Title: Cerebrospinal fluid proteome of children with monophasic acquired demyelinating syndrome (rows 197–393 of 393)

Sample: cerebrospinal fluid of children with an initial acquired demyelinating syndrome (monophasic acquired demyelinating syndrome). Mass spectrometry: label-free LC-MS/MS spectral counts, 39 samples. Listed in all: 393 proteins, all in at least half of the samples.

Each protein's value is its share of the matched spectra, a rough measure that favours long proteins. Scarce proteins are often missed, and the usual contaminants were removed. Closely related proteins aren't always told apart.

Endonuclease domain-containing 1 protein (ENDOD1): 0.077%; Amyloid beta precursor like protein 2 (APLP2): 0.077%; Collagen alpha-1(XVIII) chain (COL18A1): 0.077%; Neuromodulin (GAP43): 0.074%; Seizure 6-like protein (SEZ6L): 0.074%; Plasma kallikrein (KLKB1): 0.074%; Peptidase inhibitor 16 (PI16): 0.073%; Seizure protein 6 homolog (SEZ6): 0.072%; Immunoglobulin alpha-2 heavy chain (P0DOX2): 0.072%; CD59 glycoprotein (CD59): 0.071%; Phosphatidylethanolamine-binding protein 4 (PEBP4): 0.069%; Versican core protein (VCAN): 0.068%; Complement C1q subcomponent subunit A (C1QA): 0.067%; Plexin domain-containing protein 2 (PLXDC2): 0.067%; Immunoglobulin kappa variable 2-30 (IGKV2-30): 0.065%; Macrophage colony-stimulating factor 1 (CSF1): 0.065%; Major prion protein (PRNP): 0.064%; Collagen alpha-3(VI) chain (COL6A3): 0.064%; Inter-alpha-trypsin inhibitor heavy chain H3 (ITIH3): 0.063%; CD99 antigen-like protein 2 (CD99L2): 0.063%; Cell surface glycoprotein MUC18 (MCAM): 0.063%; L-selectin (SELL): 0.061%; Malate dehydrogenase, cytoplasmic (MDH1): 0.061%; Procathepsin L (CTSL): 0.061%; Lysozyme C (LYZ): 0.06%; Complement component C8 beta chain (C8B): 0.06%; WAP, Kazal, immunoglobulin, Kunitz and NTR domain-containing protein 2 (WFIKKN2): 0.06%; Neuronal pentraxin-1 (NPTX1): 0.059%; Protocadherin Fat 2 (FAT2): 0.058%.
Insulin-like growth factor-binding protein 4 (IGFBP4): 0.058%; Apolipoprotein L1 (APOL1): 0.058%; Transforming growth factor-beta-induced protein ig-h3 (TGFBI): 0.058%; Low affinity immunoglobulin gamma Fc region receptor III-A (FCGR3A): 0.057%; 14-3-3 protein zeta/delta (YWHAZ): 0.057%; Sulfhydryl oxidase 1 (QSOX1): 0.055%; Neuroserpin (SERPINI1): 0.055%; Metalloproteinase inhibitor 1 (TIMP1): 0.055%; Proline-rich transmembrane protein 3 (PRRT3): 0.054%; Neurexin-2 (NRXN2): 0.053%; Immunoglobulin kappa variable 1-5 (IGKV1-5): 0.051%; Lymphatic vessel endothelial hyaluronic acid receptor 1 (LYVE1): 0.051%; Kallistatin (SERPINA4): 0.051%; Tyrosine-protein kinase receptor UFO (AXL): 0.049%; Agrin (AGRN): 0.048%; Immunoglobulin heavy variable 3-7 (IGHV3-7): 0.047%; Immunoglobulin kappa variable 3-11 (IGKV3-11): 0.046%; Complement factor H-related protein 1 (CFHR1): 0.046%; Cell adhesion molecule 2 (CADM2): 0.046%; Nidogen-2 (NID2): 0.045%; Apolipoprotein A-II (APOA2): 0.045%; Collectin-12 (COLEC12): 0.045%; Cadherin-11 (CDH11): 0.045%; Complement component C8 gamma chain (C8G): 0.045%; Phosphoinositide-3-kinase-interacting protein 1 (PIK3IP1): 0.044%; Immunoglobulin heavy variable 4-4 (IGHV4-4): 0.043%; Profilin-1 (PFN1): 0.043%; Immunoglobulin superfamily member 8 (IGSF8): 0.042%; Adhesion G protein-coupled receptor L1 (ADGRL1): 0.042%.
Ubiquitin-ribosomal protein eL40 fusion protein (UBA52): 0.042%; Receptor-type tyrosine-protein phosphatase N2 (PTPRN2): 0.042%; Repulsive guidance molecule B (RGMB): 0.041%; Alpha-enolase (ENO1): 0.041%; Follistatin-related protein 1 (FSTL1): 0.04%; Golgi membrane protein 1 (GOLM1): 0.04%; Cadherin-6 (CDH6): 0.04%; Immunoglobulin lambda variable 3-9 (IGLV3-9): 0.039%; Ciliary neurotrophic factor receptor subunit alpha (CNTFR): 0.039%; Complement factor D (CFD): 0.039%; Insulin-like growth factor-binding protein 5 (IGFBP5): 0.038%; Myeloid-derived growth factor (MYDGF): 0.038%; Attractin (ATRN): 0.038%; Extracellular sulfatase Sulf-2 (SULF2): 0.037%; Phosphatidylcholine-sterol acyltransferase (LCAT): 0.037%; Ribonuclease T2 (RNASET2): 0.037%; CD44 antigen (CD44): 0.036%; Glucosidase 2 subunit beta (PRKCSH): 0.036%; Guanine deaminase (GDA): 0.035%; Haptoglobin-related protein (HPR): 0.035%; Cell growth regulator with EF hand domain protein 1 (CGREF1): 0.035%; Prosaposin (PSAP): 0.035%; Receptor-type tyrosine-protein phosphatase delta (PTPRD): 0.034%; Hemoglobin subunit beta (HBB): 0.033%; Complement C1r subcomponent-like protein (C1RL): 0.033%; Plasma serine protease inhibitor (SERPINA5): 0.033%; Di-N-acetylchitobiase (CTBS): 0.033%; CCN family member 3 (CCN3): 0.032%; Peptidyl-prolyl cis-trans isomerase B (PPIB): 0.032%.
Coagulation factor X (F10): 0.032%; Cathepsin Z (CTSZ): 0.031%; Augurin (ECRG4): 0.031%; Myristoylated alanine-rich C-kinase substrate (MARCKS): 0.031%; Carboxypeptidase Q (CPQ): 0.031%; Sushi domain-containing protein 5 (SUSD5): 0.03%; Glutathione peroxidase 3 (GPX3): 0.03%; Poliovirus receptor (PVR): 0.03%; Spondin-1 (SPON1): 0.03%; Immunoglobulin lambda variable 7-43 (IGLV7-43): 0.029%; Adenosine deaminase 2 (ADA2): 0.029%; Beta-galactoside alpha-2,6-sialyltransferase 2 (ST6GAL2): 0.029%; Prolow-density lipoprotein receptor-related protein 1 (LRP1): 0.028%; Phosphoglycerate kinase 1 (PGK1): 0.028%; Basigin (BSG): 0.028%; 45 kDa calcium-binding protein (SDF4): 0.028%; Insulin-like growth factor 2 (IGF2): 0.028%; Neural cell adhesion molecule L1 (L1CAM): 0.027%; N(4)-(beta-N-acetylglucosaminyl)-L-asparaginase (AGA): 0.027%; CD5 antigen-like (CD5L): 0.027%; Carboxypeptidase N subunit 2 (CPN2): 0.027%; Soluble calcium-activated nucleotidase 1 (CANT1): 0.026%; Decorin (DCN): 0.026%; Acyl-CoA-binding protein (DBI): 0.026%; Gamma-enolase (ENO2): 0.026%; Complement C4-B (C4B): 0.025%; Apolipoprotein M (APOM): 0.025%; V-set and transmembrane domain-containing protein 2B (VSTM2B): 0.025%; ICOS ligand (ICOSLG): 0.024%.
Cathepsin S (CTSS): 0.024%; Cadherin-18 (CDH18): 0.024%; Fibulin-5 (FBLN5): 0.024%; Methanethiol oxidase (SELENBP1): 0.023%; Neuroblastoma suppressor of tumorigenicity 1 (NBL1): 0.023%; Actin, alpha skeletal muscle (ACTA1): 0.023%; Tenascin-R (TNR): 0.023%; Ribonuclease 4 (RNASE4): 0.023%; Immunoglobulin heavy variable 3-15 (IGHV3-15): 0.023%; MANSC domain-containing protein 1 (MANSC1): 0.023%; Protein chibby homolog 2 (CBY2): 0.023%; Oligodendrocyte-myelin glycoprotein (OMG): 0.022%; Cadherin-8 (CDH8): 0.022%; Vasorin (VASN): 0.022%; Immunoglobulin lambda variable 1-47 (IGLV1-47): 0.022%; Protein YIPF3 (YIPF3): 0.022%; Rab GDP dissociation inhibitor alpha (GDI1): 0.022%; Complement decay-accelerating factor (CD55): 0.022%; Immunoglobulin heavy variable 1-69D (IGHV1-69D/IGHV1-69): 0.022%; DNA-directed RNA polymerase III subunit RPC2 (POLR3B): 0.022%; Metabotropic glycine receptor (GPR158): 0.021%; Protein shisa-5 (SHISA5): 0.021%; Adherens junction-associated protein 1 (AJAP1): 0.021%; Gamma-glutamyl hydrolase (GGH): 0.021%; Fibromodulin (FMOD): 0.021%; Mannosyl-oligosaccharide 1,2-alpha-mannosidase IA (MAN1A1): 0.021%; L-lactate dehydrogenase A chain (LDHA): 0.021%; Microfibril-associated glycoprotein 4 (MFAP4): 0.021%; Reticulon-4 receptor (RTN4R): 0.021%.
Selenoprotein P (SELENOP): 0.021%; Immunoglobulin delta heavy chain (P0DOX3): 0.021%; Integral membrane protein 2B (ITM2B): 0.021%; Interleukin-6 receptor subunit beta (IL6ST): 0.02%; Pro-cathepsin H (CTSH): 0.02%; Xylosyltransferase 1 (XYLT1): 0.02%; Non-secretory ribonuclease (RNASE2): 0.019%; V-set and immunoglobulin domain-containing protein 4 (VSIG4): 0.019%; Sialate O-acetylesterase (SIAE): 0.019%; Testican-2 (SPOCK2): 0.019%; Immunoglobulin J chain (JCHAIN): 0.019%; Immunoglobulin heavy variable 1-2 (IGHV1-2): 0.019%; V-type proton ATPase subunit S1 (ATP6AP1): 0.019%; Protocadherin-1 (PCDH1): 0.019%; Cadherin-4 (CDH4): 0.019%; Protein lifeguard 2 (FAIM2): 0.018%; Interferon-induced very large GTPase 1 (GVINP1): 0.018%; Immunoglobulin lambda variable 1-51 (IGLV1-51): 0.018%; Inter-alpha-trypsin inhibitor heavy chain H5 (ITIH5): 0.018%; Actin remodeling regulator NHS (NHS): 0.018%; Cadherin-15 (CDH15): 0.018%; Immunoglobulin lambda variable 3-27 (IGLV3-27): 0.018%; Olfactomedin-like protein 3 (OLFML3): 0.018%; Leucine-rich repeat-containing protein 4B (LRRC4B): 0.017%; Retinoic acid receptor responder protein 2 (RARRES2): 0.017%; Centromere protein F (CENPF): 0.017%; Immunoglobulin kappa variable 1-6 (IGKV1-6): 0.017%; FXYD domain-containing ion transport regulator 6 (FXYD6): 0.016%; Osteomodulin (OMD): 0.015%.
Leucine-rich repeat and immunoglobulin-like domain-containing nogo receptor-interacting protein 1 (LINGO1): 0.015%; Fetuin-B (FETUB): 0.015%; DNA replication ATP-dependent helicase/nuclease DNA2 (DNA2): 0.015%; Delta and Notch-like epidermal growth factor-related receptor (DNER): 0.015%; Pro-neuropeptide Y (NPY): 0.015%; Plexin-B2 (PLXNB2): 0.015%; Cerebellin-1 (CBLN1): 0.014%; GDNF family receptor alpha-1 (GFRA1): 0.014%; Immunoglobulin heavy variable 4-34 (IGHV4-34): 0.014%; Thrombospondin-2 (THBS2): 0.014%; Desmocollin-2 (DSC2): 0.014%; Contactin-4 (CNTN4): 0.014%; Vascular cell adhesion protein 1 (VCAM1): 0.013%; HLA class I histocompatibility antigen, B alpha chain (HLA-B): 0.013%; Pseudouridine-5'-phosphatase (PUDP): 0.013%; Receptor-type tyrosine-protein phosphatase gamma (PTPRG): 0.013%; Lymphocyte antigen 6H (LY6H): 0.012%; Sodium/potassium-transporting ATPase subunit alpha-2 (ATP1A2): 0.012%; Amino acid transporter heavy chain SLC3A2 (SLC3A2): 0.012%; Peptidyl-prolyl cis-trans isomerase C (PPIC): 0.012%; Lysosome-associated membrane glycoprotein 2 (LAMP2): 0.011%; VPS10 domain-containing receptor SorCS3 (SORCS3): 0.011%; Fibroblast growth factor receptor 1 (FGFR1): 0.011%.